Bos taurus Nucleophosmin (E1BCL3)

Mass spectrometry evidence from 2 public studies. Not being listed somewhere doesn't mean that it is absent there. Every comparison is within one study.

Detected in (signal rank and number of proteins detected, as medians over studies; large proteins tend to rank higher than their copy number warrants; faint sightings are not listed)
  blastocyst [#190 of 2000 (1 study)]
  arcuate nucleus [#470 of 4300 (1 study)]
  8-12 cell embryo [#400 of 1600 (1 study)]
  4-6 cell embryo [#410 of 1600 (1 study)]